Title: PPIL3 (Peptidyl-prolyl cis-trans isomerase-like 3) in Homo sapiens (entries 1 to 235 of 706)

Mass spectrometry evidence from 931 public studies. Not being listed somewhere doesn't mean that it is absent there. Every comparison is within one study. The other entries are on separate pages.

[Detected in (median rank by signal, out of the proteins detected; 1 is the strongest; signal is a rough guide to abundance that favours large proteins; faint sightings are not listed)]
* Burkitt lymphoma tumor | #200 of 4900 (1 study)
* RCC4 cells | #240 of 6300 (1 study)
* myotubes | #380 of 4800 (1 study)
* endometrium | #640 of 4000 (1 study)
* DKFZ-BT40 cells | #770 of 5600 (1 study)
* mobilized peripheral blood CD34+ cells | #950 of 8300 (1 study)
* double-positive cells | #970 of 5800 (1 study)
* red blood cells | #400 of 930 (1 study)
* neurons | #1000 of 5800 (1 study)
* leukemic stem/progenitor cells | #1200 of 7800 (1 study)
* prostate cancer organoids | #1100 of 7100 (1 study)
* BT40 cells | #940 of 4600 (1 study)
* DKFZ-BT66 cells | #1000 of 5700 (1 study)
* SEM cells | #1300 of 8100 (1 study)
* blood serum | #540 of 1300 (1 study)
* motor cortex | #850 of 3000 (1 study)
* Ramos cells | #1200 of 5500 (4 studies, 820 to 1800)
* telencephalic organoids | #1200 of 5900 (1 study)
* CD4+CCR6+ T cells | #1100 of 5000 (1 study)
* SK-N-SH cells (Homo sapiens with Severe acute respiratory syndrome coronavirus 2) | #1100 of 4600 (1 study)
* NLF cells | #990 of 3600 (1 study)
* HCC1937 cells | #1100 of 4100 (1 study)
* tonsil | #1000 of 3600 (2 studies, 720 to 1300)
* IMR-90 cells | #1500 of 7500 (1 study)
* NCI-H929 cells | #1600 of 8500 (1 study)
* memory T cells | #1300 of 5500 (1 study)
* cervical squamous cell carcinoma cells | #1400 of 6300 (1 study)
* medulla oblongata | #990 of 2900 (1 study)
* QBI-293 cells | #1600 of 7000 (1 study)
* iPSC-derived neurons | #1500 of 6800 (6 studies, 890 to 3000)
* cardiac organoids | #1300 of 5100 (2 studies, 1300 to 1400)
* JeKo-1 cells | #1400 of 5500 (1 study)
* blood | #890 of 2200 (2 studies, 660 to 1100)
* blood platelets | #1200 of 4100 (1 study)
* OPM-2 cells | #1700 of 8100 (1 study)
* teratoma | #1100 of 3400 (1 study)
* SNU-C5 cells (Homo sapiens with Escherichia coli) | #1900 of 9100 (1 study)
* HL-60 cells | #1300 of 4600 (4 studies, 840 to 3000)
* T-ALL cells | #1700 of 7500 (1 study)
* occipital cortex | #1200 of 3800 (1 study)
* patient-derived glioblastoma cells | #1300 of 4100 (1 study)
* SNU-C5 cells | #1800 of 8000 (1 study)
* neuroblastoma cells | #1300 of 3800 (1 study)
* heart left ventricle | #1500 of 5500 (3 studies, 1200 to 2800)
* naive T cells | #1500 of 5400 (1 study)
* LS174T cells | #1400 of 4700 (2 studies, 990 to 1800)
* AMO-1 cells | #1300 of 3900 (2 studies, 870 to 1700)
* sperm | #1400 of 4500 (6 studies, 1200 to 2500)
* reticulocytes | #720 of 1200 (1 study)
* 143B cells | #1400 of 4500 (1 study)
* neural progenitor cells | #1700 of 6500 (4 studies, 860 to 3100)
* CD8+ T cells | #1100 of 2600 (1 study)
* iPSC-derived cardiomyocyte differentiation culture | #1400 of 4400 (1 study)
* EBC-1 cells | #1500 of 5000 (2 studies)
* adrenal medulla | #1100 of 2400 (1 study)
* prostate cancer cells | #2100 of 9600 (1 study)
* articular chondrocytes | #1800 of 7200 (1 study)
* NT2-D1 cells | #1500 of 4800 (1 study)
* AC16 cells (Homo sapiens with Severe acute respiratory syndrome coronavirus 2) | #1400 of 4400 (1 study)
* pancreatic tumor | #2000 of 8200 (2 studies, 1900 to 2100)
* left ventricle myocardium | #1200 of 2700 (1 study)
* induced regulatory T cells | #1300 of 3500 (1 study)
* dermal interstitial fluid | #810 of 1300 (1 study)
* iPSC-derived midbrain dopaminergic neurons | #1900 of 6800 (2 studies, 1600 to 2100)
* colon cancer cells | #1800 of 6100 (1 study)
* SNU-387 cells | #1800 of 6300 (2 studies, 1600 to 2000)
* tear fluid | #1300 of 3100 (4 studies, 680 to 1700)
* H1299 cells | #1900 of 7300 (3 studies, 1000 to 3500)
* neutrophils | #1400 of 3900 (2 studies, 1100 to 1800)
* induced neurons | #2000 of 7600 (3 studies, 1400 to 2700)
* microglia | #2000 of 7200 (1 study)
* B-ALL cells | #980 of 1800 (1 study)
* meningioma | #1100 of 2100 (1 study)
* SH-SY5Y cells | #2000 of 7300 (12 studies, middle half 1500 to 2300)
* HEL cells | #1700 of 5500 (1 study)
* Jurkat cells | #1900 of 6500 (15 studies, middle half 1700 to 2400)
* iPSC-derived neuronal cells | #2000 of 7600 (1 study)
* peripheral blood leukocytes | #1500 of 4100 (1 study)
* chronic lymphocytic leukemia cells | #1500 of 3800 (3 studies, 1300 to 1800)
* WM239A cells | #2000 of 7200 (1 study)
* mature monocyte-derived dendritic cells | #1500 of 3800 (1 study)
* stem cell-derived cerebral organoids | #1800 of 5600 (1 study)
* CD3+ T cells | #1300 of 3100 (1 study)
* bone marrow reticulocytes | #1000 of 1700 (1 study)
* LS180 cells | #2500 of 11000 (1 study)
* testis | #1800 of 5700 (1 study)
* A-498 cells | #1800 of 5300 (2 studies, 1700 to 1800)
* LP-1 cells | #2200 of 8100 (1 study)
* placenta | #1200 of 2500 (1 study)
* CD4+ T cells | #2100 of 7700 (3 studies, 1200 to 2600)
* Merkel cell carcinoma xenograft tumor (Homo sapiens with Mus musculus) | #2500 of 11000 (1 study)
* right ventricle myocardium | #1300 of 2600 (1 study)
* lymph node perfusate | #950 of 1500 (1 study)
* skin organoid epidermis | #2100 of 7100 (1 study)
* OCI-Ly1 cells | #2200 of 7900 (1 study)
* NCI-H2030 cells | #1900 of 5600 (2 studies, 1600 to 2200)
* HSB-2 cells | #1400 of 3300 (1 study)
* lymphoma cell lines | #2400 of 9100 (1 study)
* EA.hy926 cells | #2200 of 7900 (2 studies)
* high-grade glioma | #1700 of 4600 (1 study)
* JJN-3 cells | #2300 of 8400 (1 study)
* HK-2 cells (Homo sapiens with Severe acute respiratory syndrome coronavirus 2) | #1700 of 4300 (1 study)
* CD34+ hematopoietic stem/progenitor cells | #2100 of 7000 (1 study)
* differentiated neurons | #1400 of 3200 (1 study)
* peripheral blood mononuclear cells | #2000 of 6100 (4 studies, 860 to 2200)
* umbilical cord blood | #1200 of 2200 (1 study)
* RS4;11 cells | #2000 of 5800 (1 study)
* brain organoids (Homo sapiens with Oropouche virus) | #1900 of 5200 (1 study)
* NCH82 cells | #1300 of 2600 (1 study)
* iPSC-derived dopaminergic neurons | #2400 of 8800 (1 study)
* naive pluripotent stem cells | #1700 of 4300 (1 study)
* brain | #1800 of 4900 (4 studies, 1100 to 4400)
* Huh7 xenograft tumor (Homo sapiens with Mus musculus) | #1700 of 4400 (1 study)
* low-grade serous ovarian carcinoma cell lines | #1900 of 5500 (1 study)
* HaCaT cells | #2000 of 5800 (5 studies, 1500 to 4000)
* differentiated neural progenitor cells | #2000 of 5900 (1 study)
* cerebral organoids | #2000 of 6100 (7 studies, 1800 to 3000)
* CD8+ T cell clones | #1400 of 2800 (1 study)
* SK-MEL-2 cells | #2100 of 6600 (1 study)
* iPSC-derived cardiomyocytes | #2100 of 6100 (6 studies, 1100 to 3800)
* HMy2.C1R cells | #2300 of 7700 (1 study)
* adrenal gland | #2100 of 6300 (3 studies, 1400 to 4300)
* GP2d cells | #2100 of 6200 (1 study)
* NALM-6 cells | #2400 of 8100 (1 study)
* HPB-ALL cells | #1500 of 3200 (1 study)
* activated CD4+ T cells | #1600 of 3400 (1 study)
* induced pluripotent stem cells | #2300 of 7700 (14 studies, middle half 1800 to 2800)
* hESC-derived organoids | #2300 of 7200 (1 study)
* brainstem organoids | #1500 of 3000 (1 study)
* IMR-32 cells | #1500 of 3200 (1 study)
* mesenchymal stem cells | #2000 of 5400 (2 studies, 1800 to 2200)
* hTERT RPE-1 cells | #2300 of 7100 (3 studies, 1900 to 2400)
* cancer-associated fibroblasts | #2200 of 6700 (2 studies, 1600 to 2800)
* SW1463 cells | #2500 of 8600 (1 study)
* SW48 cells | #1600 of 3400 (1 study)
* urothelial tumor cells | #1700 of 3700 (1 study)
* thymus | #1500 of 3100 (1 study)
* BeWo b30 cells | #1700 of 4000 (1 study)
* SKM-1 cells | #2100 of 6000 (1 study)
* HepG2 cells | #2300 of 7000 (16 studies, middle half 2000 to 2600)
* OMM2.5 cells | #1600 of 3400 (1 study)
* conventional CD4+ T cells | #1500 of 3000 (1 study)
* OV81.2 cells | #2300 of 7200 (1 study)
* QH cells | #1600 of 3500 (1 study)
* MDA-MB-415 cells | #1700 of 4000 (1 study)
* dermal fibroblasts | #2100 of 5800 (7 studies, 910 to 3500)
* cerebellum | #1700 of 3900 (1 study)
* colorectal tumor | #2200 of 6100 (3 studies, 2000 to 2500)
* NBL-S cells | #1700 of 3900 (1 study)
* SW620 cells | #2200 of 6500 (3 studies, 2000 to 3300)
* OVCAR-3 cells | #2600 of 8700 (2 studies, 1700 to 3400)
* lentoid bodies | #2600 of 8700 (1 study)
* 1BR3-hTERT cells | #2400 of 7400 (1 study)
* A1847 cells | #1800 of 4400 (1 study)
* bone marrow plasma cells | #1700 of 3900 (1 study)
* HT-1080 cells | #2300 of 6600 (4 studies, 1500 to 2800)
* SUP-T1 cells | #1600 of 3100 (1 study)
* T cells | #1600 of 3300 (4 studies, 1100 to 2200)
* NB1 cells | #2500 of 8300 (2 studies, 2200 to 2900)
* skin tumor | #2200 of 6500 (1 study)
* MCF7 and T47D cells | #2400 of 7400 (1 study)
* embryonic stem cells | #2400 of 7100 (6 studies, 1600 to 2900)
* cortical organoids | #2100 of 5400 (2 studies, 1600 to 2600)
* HCT116 cells | #2100 of 5700 (29 studies, middle half 1800 to 2600)
* AML blasts | #2100 of 5800 (2 studies, 1400 to 2900)
* Flp-In T-REx 293 cells | #2600 of 8300 (1 study)
* sensorimotor cortex | #1600 of 3200 (1 study)
* umbilical vein endothelial cells | #2300 of 6500 (1 study)
* Ishikawa cells | #1800 of 3900 (1 study)
* RPMI-8226 cells | #2200 of 6200 (2 studies, 1800 to 2700)
* iPSC-derived microglia | #2300 of 6500 (3 studies, 310 to 2700)
* AsPC-1 cells | #2100 of 5300 (2 studies, 1700 to 2500)
* HaCaT cells (Homo sapiens with Human alphaherpesvirus 1) | #2200 of 5800 (1 study)
* fibroblasts | #2400 of 6800 (5 studies, 1800 to 3200)
* stem cell-derived islets | #2000 of 4700 (1 study)
* middle temporal gyrus | #1700 of 3200 (1 study)
* MelJuSo cells | #2400 of 6700 (1 study)
* TEX cells | #2400 of 6800 (1 study)
* SK-N-BE(2)-C cells | #2000 of 4700 (1 study)
* interventricular septum | #2200 of 5400 (1 study)
* H9 embryonic stem cells | #2000 of 4600 (1 study)
* HepaRG cells | #1400 of 2400 (1 study)
* RKO cells | #2500 of 7000 (3 studies, 2400 to 3200)
* HEK293T cells | #2200 of 5600 (38 studies, middle half 1800 to 2700)
* Flp-In 293 cells | #2600 of 7700 (1 study)
* soleus muscle | #2300 of 5800 (1 study)
* pericytes (Homo sapiens with Severe acute respiratory syndrome coronavirus 2) | #2400 of 6500 (1 study)
* HFFF-TERT fibroblasts (Homo sapiens with Human betaherpesvirus 5) | #2500 of 7000 (2 studies, 2000 to 2900)
* pancreatic cancer cell lines | #1800 of 3500 (1 study)
* iPSC-derived astrocytes | #2500 of 6800 (4 studies, 970 to 4100)
* colorectal cancer organoids | #2400 of 6200 (3 studies, 1900 to 2700)
* fibroblasts (Homo sapiens with Human betaherpesvirus 5) | #2500 of 6900 (1 study)
* MOLT-16 cells | #1700 of 3400 (1 study)
* skin | #1800 of 3700 (5 studies, 1700 to 3500)
* NCI-H660 cells | #2900 of 9500 (1 study)
* melanoma | #2600 of 7300 (3 studies, 2100 to 2800)
* LM3 cells | #2200 of 5300 (1 study)
* NB4 cells | #2100 of 4900 (2 studies, 1600 to 2700)
* cartilage chondrocytes | #1700 of 3100 (1 study)
* prefrontal cortex | #2800 of 8500 (1 study)
* HMC3 cells | #2700 of 8100 (2 studies, 1800 to 3600)
* monocyte-derived macrophages | #2300 of 5800 (5 studies, 1000 to 2900)
* BT-20 cells | #2400 of 6000 (2 studies, 1300 to 3400)
* luminal progenitor cells | #2300 of 5800 (1 study)
* jejunal enterocytes | #2400 of 6200 (1 study)
* HepAD38 cells | #2000 of 4400 (1 study)
* thyroid | #1400 of 2200 (1 study)
* A549 cells | #2500 of 6900 (21 studies, middle half 2200 to 3100)
* macrophages | #1900 of 3900 (1 study)
* CCRF-CEM cells | #1800 of 3600 (1 study)
* iPSC-derived midbrain progenitor cells | #2500 of 6700 (1 study)
* platelets | #1800 of 3500 (2 studies, 1200 to 2400)
* skin fibroblasts | #2000 of 4400 (7 studies, 1600 to 3500)
* MOLT-4 cells | #2300 of 5600 (2 studies, 2000 to 2600)
* cholangiocytes | #2700 of 7500 (1 study)
* MO3.13 cells | #1600 of 2600 (2 studies, 1100 to 2000)
* HFF-1 cells | #2300 of 5400 (3 studies, 1300 to 5300)
* MD55A3 cells | #2700 of 7700 (1 study)
* pancreatic cancer cells | #2600 of 7000 (2 studies, 2300 to 2900)
* hepatic progenitor cells | #1800 of 3400 (1 study)
* RPE1 cells | #2100 of 4600 (3 studies, 1700 to 2100)
* medulloblastoma | #2700 of 7700 (2 studies, 2600 to 2800)
* THP-1 macrophages | #2200 of 4900 (7 studies, 1700 to 4900)
* bone marrow mesenchymal stromal cells | #2400 of 5800 (1 study)
* SK-N-BE(2) cells | #2500 of 6600 (2 studies, 2200 to 2900)
* PEER cells | #1800 of 3400 (1 study)
* thyroid gland | #2000 of 4100 (2 studies, 2000 to 2100)
* HEL92.1.7 cells | #2400 of 5800 (1 study)
* iPSC-derived cortical neurons | #2300 of 5500 (2 studies)
* MEL202 R625G-DEG cells | #2800 of 7900 (1 study)
* lung | #2900 of 8800 (3 studies, 2400 to 3000)
* medulloblastoma tumor | #2900 of 8300 (1 study)
* iPSC-derived neural cells | #2900 of 8300 (1 study)
* liver metastasis | #2600 of 7000 (1 study)
* THP-1 cells | #2400 of 5900 (13 studies, middle half 1600 to 2600)